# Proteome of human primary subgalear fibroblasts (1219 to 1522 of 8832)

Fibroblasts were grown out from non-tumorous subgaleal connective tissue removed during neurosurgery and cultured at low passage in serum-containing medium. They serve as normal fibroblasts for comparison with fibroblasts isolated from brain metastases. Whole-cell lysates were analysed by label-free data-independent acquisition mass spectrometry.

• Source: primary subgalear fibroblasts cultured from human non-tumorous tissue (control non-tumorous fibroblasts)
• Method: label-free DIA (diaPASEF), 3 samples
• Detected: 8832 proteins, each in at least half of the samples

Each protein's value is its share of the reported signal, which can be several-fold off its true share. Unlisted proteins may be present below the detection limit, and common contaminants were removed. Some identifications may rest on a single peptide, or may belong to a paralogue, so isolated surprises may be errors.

• TBCB, Tubulin-folding cofactor B [Q99426]	170 ppm
• GLB1, Beta-galactosidase [P16278]	170 ppm
• PPME1, Protein phosphatase methylesterase 1 [Q9Y570]	170 ppm
• TMED7, Transmembrane emp24 domain-containing protein 7 [Q9Y3B3]	170 ppm
• MYH13, Myosin-13 [Q9UKX3]	170 ppm
• P3H3, Prolyl 3-hydroxylase 3 [Q8IVL6]	170 ppm
• SRP9, Signal recognition particle 9 kDa protein [P49458]	170 ppm
• ALYREF, THO complex subunit 4 [Q86V81]	170 ppm
• CAV2, Caveolin-2 [P51636]	170 ppm
• ITGB5, Integrin beta-5 [P18084]	170 ppm
• SF3B2, Splicing factor 3B subunit 2 [Q13435]	170 ppm
• ADSS2, Adenylosuccinate synthetase isozyme 2 [P30520]	170 ppm
• AP3B1, AP-3 complex subunit beta-1 [O00203]	170 ppm
• AP3M1, AP-3 complex subunit mu-1 [Q9Y2T2]	160 ppm
• AK2, Adenylate kinase 2, mitochondrial [P54819]	160 ppm
• COPS4, COP9 signalosome complex subunit 4 [Q9BT78]	160 ppm
• SPPL2A, Signal peptide peptidase-like 2A [Q8TCT8]	160 ppm
• SSR1, Translocon-associated protein subunit alpha [P43307]	160 ppm
• FAM50A, Protein FAM50A [Q14320]	160 ppm
• HEBP1, Heme-binding protein 1 [Q9NRV9]	160 ppm
• EZR, Ezrin [P15311]	160 ppm
• CSDE1, Cold shock domain-containing protein E1 [O75534]	160 ppm
• GNPNAT1, Glucosamine 6-phosphate N-acetyltransferase [Q96EK6]	160 ppm
• PARVA, Alpha-parvin [Q9NVD7]	160 ppm
• ARFGAP3, ADP-ribosylation factor GTPase-activating protein 3 [Q9NP61]	160 ppm
• BZW1, eIF5-mimic protein 2 [Q7L1Q6]	160 ppm
• GOLGB1, Golgin subfamily B member 1 [Q14789]	160 ppm
• BICD2, Protein bicaudal D homolog 2 [Q8TD16]	160 ppm
• ARMCX3, Armadillo repeat-containing X-linked protein 3 [Q9UH62]	160 ppm
• MYO6, Unconventional myosin-VI [Q9UM54]	160 ppm
• GOLT1B, Vesicle transport protein GOT1B [Q9Y3E0]	160 ppm
• CHRAC1, Chromatin accessibility complex protein 1 [Q9NRG0]	160 ppm
• PFKM, ATP-dependent 6-phosphofructokinase, muscle type [P08237]	160 ppm
• SRRT, Serrate RNA effector molecule homolog [Q9BXP5]	160 ppm
• SRP72, Signal recognition particle subunit SRP72 [O76094]	160 ppm
• SNRPGP15/SNRPG, Putative small nuclear ribonucleoprotein G-like protein 15 [A8MWD9]	160 ppm
• CAPNS2, Calpain small subunit 2 [Q96L46]	160 ppm
• COMMD10, COMM domain-containing protein 10 [Q9Y6G5]	160 ppm
• SUCLA2, Succinate--CoA ligase [ADP-forming] subunit beta, mitochondrial [Q9P2R7]	160 ppm
• SNRPD2, Small nuclear ribonucleoprotein Sm D2 [P62316]	160 ppm
• NCSTN, Nicastrin [Q92542]	160 ppm
• PFDN2, Prefoldin subunit 2 [Q9UHV9]	160 ppm
• OTUB1, Ubiquitin thioesterase OTUB1 [Q96FW1]	160 ppm
• NDUFB11, NADH dehydrogenase [ubiquinone] 1 beta subcomplex subunit 11, mitochondrial [Q9NX14]	160 ppm
• AIMP1, Aminoacyl tRNA synthase complex-interacting multifunctional protein 1 [Q12904]	160 ppm
• IQGAP3, Ras GTPase-activating-like protein IQGAP3 [Q86VI3]	160 ppm
• SNX17, Sorting nexin-17 [Q15036]	160 ppm
• PAPSS2, Bifunctional 3'-phosphoadenosine 5'-phosphosulfate synthase 2 [O95340]	160 ppm
• TXNDC12, Thioredoxin domain-containing protein 12 [O95881]	160 ppm
• METAP2, Methionine aminopeptidase 2 [P50579]	160 ppm
• RAB13, Ras-related protein Rab-13 [P51153]	160 ppm
• PI4K2A, Phosphatidylinositol 4-kinase type 2-alpha [Q9BTU6]	160 ppm
• BLMH, Bleomycin hydrolase [Q13867]	160 ppm
• CAPRIN1, Caprin-1 [Q14444]	160 ppm
• GLG1, Golgi apparatus protein 1 [Q92896]	160 ppm
• BROX, BRO1 domain-containing protein BROX [Q5VW32]	160 ppm
• IAH1, Isoamyl acetate-hydrolyzing esterase 1 homolog [Q2TAA2]	160 ppm
• EPS8, Epidermal growth factor receptor kinase substrate 8 [Q12929]	160 ppm
• ALDH4A1, Delta-1-pyrroline-5-carboxylate dehydrogenase, mitochondrial [P30038]	160 ppm
• AIDA, Axin interactor, dorsalization-associated protein [Q96BJ3]	160 ppm
• CTNND1, Catenin delta-1 [O60716]	160 ppm
• UTRN, Utrophin [P46939]	160 ppm
• SAE1, SUMO-activating enzyme subunit 1 [Q9UBE0]	160 ppm
• RAB22A, Ras-related protein Rab-22A [Q9UL26]	160 ppm
• CRTAP, Cartilage-associated protein [O75718]	160 ppm
• SRP68, Signal recognition particle subunit SRP68 [Q9UHB9]	160 ppm
• PARP4, Protein mono-ADP-ribosyltransferase PARP4 [Q9UKK3]	160 ppm
• NOP58, Nucleolar protein 58 [Q9Y2X3]	160 ppm
• MFSD10, Major facilitator superfamily domain-containing protein 10 [Q14728]	160 ppm
• PTGFRN, Prostaglandin F2 receptor negative regulator [Q9P2B2]	160 ppm
• USP9X, Ubiquitin carboxyl-terminal hydrolase 9X [Q93008]	160 ppm
• PSMD7, 26S proteasome non-ATPase regulatory subunit 7 [P51665]	160 ppm
• PPP1CB, Serine/threonine-protein phosphatase PP1-beta catalytic subunit [P62140]	150 ppm
• FHOD1, FH1/FH2 domain-containing protein 1 [Q9Y613]	150 ppm
• SLC44A2, Choline transporter-like protein 2 [Q8IWA5]	150 ppm
• MTPN, Myotrophin [P58546]	150 ppm
• NSFL1C, NSFL1 cofactor p47 [Q9UNZ2]	150 ppm
• COPS8, COP9 signalosome complex subunit 8 [Q99627]	150 ppm
• VKORC1, Vitamin K epoxide reductase complex subunit 1 [Q9BQB6]	150 ppm
• ABCF1, ATP-binding cassette sub-family F member 1 [Q8NE71]	150 ppm
• PLAA, Phospholipase A-2-activating protein [Q9Y263]	150 ppm
• CNBP, CCHC-type zinc finger nucleic acid binding protein [P62633]	150 ppm
• CRKL, Crk-like protein [P46109]	150 ppm
• ATP5F1D, ATP synthase F(1) complex subunit delta, mitochondrial [P30049]	150 ppm
• OPTN, Optineurin [Q96CV9]	150 ppm
• NUDT21, Cleavage and polyadenylation specificity factor subunit 5 [O43809]	150 ppm
• MAT2B, Methionine adenosyltransferase 2 subunit beta [Q9NZL9]	150 ppm
• PLD3, 5'-3' exonuclease PLD3 [Q8IV08]	150 ppm
• FARSB, Phenylalanine--tRNA ligase beta subunit [Q9NSD9]	150 ppm
• TMEM106B, Transmembrane protein 106B [Q9NUM4]	150 ppm
• GRN, Progranulin [P28799]	150 ppm
• PUSL1, tRNA pseudouridine synthase-like 1 [Q8N0Z8]	150 ppm
• MYG1, MYG1 exonuclease [Q9HB07]	150 ppm
• BCAT1, Branched-chain-amino-acid aminotransferase, cytosolic [P54687]	150 ppm
• PLPP1, Phospholipid phosphatase 1 [O14494]	150 ppm
• ARPC5L, Actin-related protein 2/3 complex subunit 5-like protein [Q9BPX5]	150 ppm
• KARS1, Lysine--tRNA ligase [Q15046]	150 ppm
• TMED5, Transmembrane emp24 domain-containing protein 5 [Q9Y3A6]	150 ppm
• RSL1D1, Ribosomal L1 domain-containing protein 1 [O76021]	150 ppm
• NDUFA5, NADH dehydrogenase [ubiquinone] 1 alpha subcomplex subunit 5 [Q16718]	150 ppm
• PTGR1, Prostaglandin reductase 1 [Q14914]	150 ppm
• ERP44, Endoplasmic reticulum resident protein 44 [Q9BS26]	150 ppm
• ANAPC2, Anaphase-promoting complex subunit 2 [Q9UJX6]	150 ppm
• UBA2, SUMO-activating enzyme subunit 2 [Q9UBT2]	150 ppm
• DNPEP, Aspartyl aminopeptidase [Q9ULA0]	150 ppm
• BAG3, BAG family molecular chaperone regulator 3 [O95817]	150 ppm
• RHEB, GTP-binding protein Rheb [Q15382]	150 ppm
• MAT2A, S-adenosylmethionine synthase isoform type-2 [P31153]	150 ppm
• COG1, Conserved oligomeric Golgi complex subunit 1 [Q8WTW3]	150 ppm
• OXSR1, Serine/threonine-protein kinase OSR1 [O95747]	150 ppm
• DDX6, Probable ATP-dependent RNA helicase DDX6 [P26196]	150 ppm
• ADK, Adenosine kinase [P55263]	150 ppm
• RBX1, E3 ubiquitin-protein ligase RBX1 [P62877]	150 ppm
• ABCC1, Multidrug resistance-associated protein 1 [P33527]	150 ppm
• FLOT1, Flotillin-1 [O75955]	150 ppm
• CSK, Tyrosine-protein kinase CSK [P41240]	150 ppm
• MRC2, C-type mannose receptor 2 [Q9UBG0]	150 ppm
• EIF3H, Eukaryotic translation initiation factor 3 subunit H [O15372]	150 ppm
• EIF3E, Eukaryotic translation initiation factor 3 subunit E [P60228]	150 ppm
• LACTB, Serine beta-lactamase-like protein LACTB, mitochondrial [P83111]	150 ppm
• ATP6AP1, V-type proton ATPase subunit S1 [Q15904]	150 ppm
• VASP, Vasodilator-stimulated phosphoprotein [P50552]	150 ppm
• STIM1, Stromal interaction molecule 1 [Q13586]	150 ppm
• STAT6, Signal transducer and activator of transcription 6 [P42226]	150 ppm
• STT3B, Dolichyl-diphosphooligosaccharide--protein glycosyltransferase subunit STT3B [Q8TCJ2]	150 ppm
• AIP, AH receptor-interacting protein [O00170]	150 ppm
• CAT, Catalase [P04040]	150 ppm
• NDUFB10, NADH dehydrogenase [ubiquinone] 1 beta subcomplex subunit 10 [O96000]	150 ppm
• KPNA3, Importin subunit alpha-4 [O00505]	150 ppm
• PSMB6, Proteasome subunit beta type-6 [P28072]	150 ppm
• AP1M1, AP-1 complex subunit mu-1 [Q9BXS5]	150 ppm
• C11orf54, Ester hydrolase C11orf54 [Q9H0W9]	150 ppm
• KHDRBS1, KH domain-containing, RNA-binding, signal transduction-associated protein 1 [Q07666]	150 ppm
• TRIOBP, TRIO and F-actin-binding protein [Q9H2D6]	150 ppm
• CYB5B, Cytochrome b5 type B [O43169]	140 ppm
• ENDOD1, Endonuclease domain-containing 1 protein [O94919]	140 ppm
• MAP1S, Microtubule-associated protein 1S [Q66K74]	140 ppm
• FAU, Ubiquitin-like FUBI-ribosomal protein eS30 fusion protein [P62861]	140 ppm
• PPP1R18, Phostensin [Q6NYC8]	140 ppm
• MEMO1, Protein MEMO1 [Q9Y316]	140 ppm
• GNB4, Guanine nucleotide-binding protein subunit beta-4 [Q9HAV0]	140 ppm
• UBAP2L, Ubiquitin-associated protein 2-like [Q14157]	140 ppm
• TMEM263, Transmembrane protein 263 [Q8WUH6]	140 ppm
• AK5, Adenylate kinase isoenzyme 5 [Q9Y6K8]	140 ppm
• GART, Trifunctional purine biosynthetic protein adenosine-3 [P22102]	140 ppm
• GPD2, Glycerol-3-phosphate dehydrogenase, mitochondrial [P43304]	140 ppm
• SPARC, SPARC [P09486]	140 ppm
• LPAR1, Lysophosphatidic acid receptor 1 [Q92633]	140 ppm
• PIP4P2, Type 2 phosphatidylinositol 4,5-bisphosphate 4-phosphatase [Q8N4L2]	140 ppm
• MTCH1, Mitochondrial carrier homolog 1 [Q9NZJ7]	140 ppm
• CHMP2A, Charged multivesicular body protein 2a [O43633]	140 ppm
• CD99, CD99 antigen [P14209]	140 ppm
• ANO10, Anoctamin-10 [Q9NW15]	140 ppm
• DAGLB, Diacylglycerol lipase-beta [Q8NCG7]	140 ppm
• EIF3J, Eukaryotic translation initiation factor 3 subunit J [O75822]	140 ppm
• SBF2, Myotubularin-related protein 13 [Q86WG5]	140 ppm
• UFL1, E3 UFM1-protein ligase 1 [O94874]	140 ppm
• RTN3, Reticulon-3 [O95197]	140 ppm
• PCYT2, Ethanolamine-phosphate cytidylyltransferase [Q99447]	140 ppm
• SAMM50, Sorting and assembly machinery component 50 homolog [Q9Y512]	140 ppm
• STXBP3, Syntaxin-binding protein 3 [O00186]	140 ppm
• DTYMK, Thymidylate kinase [P23919]	140 ppm
• RAP2B, Ras-related protein Rap-2b [P61225]	140 ppm
• LSM4, U6 snRNA-associated Sm-like protein LSm4 [Q9Y4Z0]	140 ppm
• CTNNB1, Catenin beta-1 [P35222]	140 ppm
• DRG2, Developmentally-regulated GTP-binding protein 2 [P55039]	140 ppm
• SNX12, Sorting nexin-12 [Q9UMY4]	140 ppm
• CAPN5, Calpain-5 [O15484]	140 ppm
• NDUFS8, NADH dehydrogenase [ubiquinone] iron-sulfur protein 8, mitochondrial [O00217]	140 ppm
• RBM12, RNA-binding protein 12 [Q9NTZ6]	140 ppm
• SF3A1, Splicing factor 3A subunit 1 [Q15459]	140 ppm
• CYB5R1, NADH-cytochrome b5 reductase 1 [Q9UHQ9]	140 ppm
• MRPS9, Small ribosomal subunit protein uS9m [P82933]	140 ppm
• RAI14, Ankycorbin [Q9P0K7]	140 ppm
• HS1BP3, HCLS1-binding protein 3 [Q53T59]	140 ppm
• NDUFS4, NADH dehydrogenase [ubiquinone] iron-sulfur protein 4, mitochondrial [O43181]	140 ppm
• EPN1, Epsin-1 [Q9Y6I3]	140 ppm
• AP2S1, AP-2 complex subunit sigma [P53680]	140 ppm
• COPZ2, Coatomer subunit zeta-2 [Q9P299]	140 ppm
• TP53I3, Quinone oxidoreductase PIG3 [Q53FA7]	140 ppm
• ECH1, Delta(3,5)-Delta(2,4)-dienoyl-CoA isomerase, mitochondrial [Q13011]	140 ppm
• PRPF6, Pre-mRNA-processing factor 6 [O94906]	140 ppm
• EGFR, Epidermal growth factor receptor [P00533]	140 ppm
• PELP1, Proline-, glutamic acid- and leucine-rich protein 1 [Q8IZL8]	140 ppm
• UQCRB, Cytochrome b-c1 complex subunit 7 [P14927]	140 ppm
• ARMT1, Damage-control phosphatase ARMT1 [Q9H993]	140 ppm
• CRK, Adapter molecule crk [P46108]	140 ppm
• CDIPT, CDP-diacylglycerol--inositol 3-phosphatidyltransferase [O14735]	140 ppm
• RAB27B, Ras-related protein Rab-27B [O00194]	140 ppm
• NUP93, Nuclear pore complex protein Nup93 [Q8N1F7]	140 ppm
• ALDH1B1, Aldehyde dehydrogenase X, mitochondrial [P30837]	140 ppm
• POFUT1, GDP-fucose protein O-fucosyltransferase 1 [Q9H488]	140 ppm
• CSRP2, Cysteine and glycine-rich protein 2 [Q16527]	140 ppm
• ATOX1, Copper transport protein ATOX1 [O00244]	140 ppm
• MICAL1, [F-actin]-monooxygenase MICAL1 [Q8TDZ2]	140 ppm
• PDCD6, Programmed cell death protein 6 [O75340]	140 ppm
• BDH2, Dehydrogenase/reductase SDR family member 6 [Q9BUT1]	140 ppm
• SERPINB9, Serpin B9 [P50453]	140 ppm
• SNU13, NHP2-like protein 1 [P55769]	140 ppm
• PI4KA, Phosphatidylinositol 4-kinase alpha [P42356]	140 ppm
• SLC44A1, Choline transporter-like protein 1 [Q8WWI5]	140 ppm
• MIEN1, Migration and invasion enhancer 1 [Q9BRT3]	140 ppm
• ADISSP, Adipose-secreted signaling protein [Q9GZN8]	140 ppm
• MAPDA, N6-Methyl-AMP deaminase [Q6DHV7]	140 ppm
• NAE1, NEDD8-activating enzyme E1 regulatory subunit [Q13564]	140 ppm
• SMAD2, Mothers against decapentaplegic homolog 2 [Q15796]	130 ppm
• CNOT3, CCR4-NOT transcription complex subunit 3 [O75175]	130 ppm
• FBLN2, Fibulin-2 [P98095]	130 ppm
• RBMS1, RNA-binding motif, single-stranded-interacting protein 1 [P29558]	130 ppm
• NAPG, Gamma-soluble NSF attachment protein [Q99747]	130 ppm
• ADSL, Adenylosuccinate lyase [P30566]	130 ppm
• DRG1, Developmentally-regulated GTP-binding protein 1 [Q9Y295]	130 ppm
• RER1, Protein RER1 [O15258]	130 ppm
• ABCE1, ATP-binding cassette sub-family E member 1 [P61221]	130 ppm
• NUDT5, ADP-sugar pyrophosphatase [Q9UKK9]	130 ppm
• SEC63, Translocation protein SEC63 homolog [Q9UGP8]	130 ppm
• NOP56, Nucleolar protein 56 [O00567]	130 ppm
• LMAN2, Vesicular integral-membrane protein VIP36 [Q12907]	130 ppm
• SETD7, Histone-lysine N-methyltransferase SETD7 [Q8WTS6]	130 ppm
• NUP62, Nuclear pore glycoprotein p62 [P37198]	130 ppm
• TNFAIP2, Tumor necrosis factor alpha-induced protein 2 [Q03169]	130 ppm
• UROD, Uroporphyrinogen decarboxylase [P06132]	130 ppm
• NPTN, Neuroplastin [Q9Y639]	130 ppm
• RAB9A, Ras-related protein Rab-9A [P51151]	130 ppm
• VAPB, Vesicle-associated membrane protein-associated protein B/C [O95292]	130 ppm
• GNG5, Guanine nucleotide-binding protein G(I)/G(S)/G(O) subunit gamma-5 [P63218]	130 ppm
• EXOC5, Exocyst complex component 5 [O00471]	130 ppm
• LGALS3BP, Galectin-3-binding protein [Q08380]	130 ppm
• PBXIP1, Pre-B-cell leukemia transcription factor-interacting protein 1 [Q96AQ6]	130 ppm
• MYO1F, Unconventional myosin-If [O00160]	130 ppm
• IPO4, Importin-4 [Q8TEX9]	130 ppm
• PRKACB, cAMP-dependent protein kinase catalytic subunit beta [P22694]	130 ppm
• SERINC1, Serine incorporator 1 [Q9NRX5]	130 ppm
• RFTN1, Raftlin [Q14699]	130 ppm
• ME1, NADP-dependent malic enzyme [P48163]	130 ppm
• GREM1, Gremlin-1 [O60565]	130 ppm
• GBF1, Golgi-specific brefeldin A-resistance guanine nucleotide exchange factor 1 [Q92538]	130 ppm
• PITRM1, Presequence protease, mitochondrial [Q5JRX3]	130 ppm
• RAD23A, UV excision repair protein RAD23 homolog A [P54725]	130 ppm
• PRRX2, Paired mesoderm homeobox protein 2 [Q99811]	130 ppm
• ADA, Adenosine deaminase [P00813]	130 ppm
• DNAJB4, DnaJ homolog subfamily B member 4 [Q9UDY4]	130 ppm
• SF3B3, Splicing factor 3B subunit 3 [Q15393]	130 ppm
• ITPA, Inosine triphosphate pyrophosphatase [Q9BY32]	130 ppm
• ENAH, Protein enabled homolog [Q8N8S7]	130 ppm
• TMEM119, Transmembrane protein 119 [Q4V9L6]	130 ppm
• TBC1D15, TBC1 domain family member 15 [Q8TC07]	130 ppm
• TNC, Tenascin [P24821]	130 ppm
• TIMM44, Mitochondrial import inner membrane translocase subunit TIM44 [O43615]	130 ppm
• TIPRL, TIP41-like protein [O75663]	130 ppm
• EIF3D, Eukaryotic translation initiation factor 3 subunit D [O15371]	130 ppm
• RBM14, RNA-binding protein 14 [Q96PK6]	130 ppm
• HNRNPA0, Heterogeneous nuclear ribonucleoprotein A0 [Q13151]	130 ppm
• DNAJA1, DnaJ homolog subfamily A member 1 [P31689]	130 ppm
• ENDOG, Endonuclease G, mitochondrial [Q14249]	130 ppm
• SNAP23, Synaptosomal-associated protein 23 [O00161]	130 ppm
• ARL2, ADP-ribosylation factor-like protein 2 [P36404]	130 ppm
• LARP1, La-related protein 1 [Q6PKG0]	130 ppm
• RCN2, Reticulocalbin-2 [Q14257]	130 ppm
• PDAP1, 28 kDa heat- and acid-stable phosphoprotein [Q13442]	130 ppm
• IVD, Isovaleryl-CoA dehydrogenase, mitochondrial [P26440]	130 ppm
• ATAD3A, ATPase family AAA domain-containing protein 3A [Q9NVI7]	130 ppm
• NPLOC4, Nuclear protein localization protein 4 homolog [Q8TAT6]	130 ppm
• UMPS, Uridine 5'-monophosphate synthase [P11172]	130 ppm
• ILVBL, 2-hydroxyacyl-CoA lyase 2 [A1L0T0]	130 ppm
• ABCD3, ATP-binding cassette sub-family D member 3 [P28288]	130 ppm
• CIRBP, Cold-inducible RNA-binding protein [Q14011]	130 ppm
• LSS, Lanosterol synthase [P48449]	130 ppm
• MCM5, DNA replication licensing factor MCM5 [P33992]	130 ppm
• THBS1, Thrombospondin-1 [P07996]	130 ppm
• ATP13A1, Endoplasmic reticulum transmembrane helix translocase [Q9HD20]	130 ppm
• SDC2, Syndecan-2 [P34741]	130 ppm
• DUT, Deoxyuridine 5'-triphosphate nucleotidohydrolase, mitochondrial [P33316]	130 ppm
• WASHC3, WASH complex subunit 3 [Q9Y3C0]	130 ppm
• TARDBP, TAR DNA-binding protein 43 [Q13148]	130 ppm
• CYP51A1, Lanosterol 14-alpha demethylase [Q16850]	130 ppm
• PURB, Transcriptional regulator protein Pur-beta [Q96QR8]	130 ppm
• NACAD, NAC-alpha domain-containing protein 1 [O15069]	130 ppm
• ABRACL, Costars family protein ABRACL [Q9P1F3]	130 ppm
• UBA6, Ubiquitin-like modifier-activating enzyme 6 [A0AVT1]	130 ppm
• EBNA1BP2, Probable rRNA-processing protein EBP2 [Q99848]	130 ppm
• EFTUD2, 116 kDa U5 small nuclear ribonucleoprotein component [Q15029]	130 ppm
• ZMPSTE24, CAAX prenyl protease 1 homolog [O75844]	130 ppm
• BSG, Basigin [P35613]	130 ppm
• HMOX1, Heme oxygenase 1 [P09601]	130 ppm
• APPL2, DCC-interacting protein 13-beta [Q8NEU8]	130 ppm
• PYM1, Partner of Y14 and mago [Q9BRP8]	130 ppm
• EPS8L2, Epidermal growth factor receptor kinase substrate 8-like protein 2 [Q9H6S3]	130 ppm
• COASY, Bifunctional coenzyme A synthase [Q13057]	130 ppm
• COX6C, Cytochrome c oxidase subunit 6C [P09669]	130 ppm
• PPFIBP1, Liprin-beta-1 [Q86W92]	130 ppm
• EIF3G, Eukaryotic translation initiation factor 3 subunit G [O75821]	130 ppm
• EVI5L, EVI5-like protein [Q96CN4]	130 ppm
• MT-ATP6, ATP synthase F(0) complex subunit a [P00846]	130 ppm
• ROCK2, Rho-associated protein kinase 2 [O75116]	130 ppm
• ANK2, Ankyrin-2 [Q01484]	130 ppm
• MAGED2, Melanoma-associated antigen D2 [Q9UNF1]	130 ppm
• STK24, Serine/threonine-protein kinase 24 [Q9Y6E0]	130 ppm
• GLTP, Glycolipid transfer protein [Q9NZD2]	130 ppm
• MMAB, Corrinoid adenosyltransferase MMAB [Q96EY8]	130 ppm
• PRKACA, cAMP-dependent protein kinase catalytic subunit alpha [P17612]	130 ppm
• SEC61B, Protein transport protein Sec61 subunit beta [P60468]	130 ppm
• RCN3, Reticulocalbin-3 [Q96D15]	130 ppm
• RAP1GDS1, Rap1 GTPase-GDP dissociation stimulator 1 [P52306]	120 ppm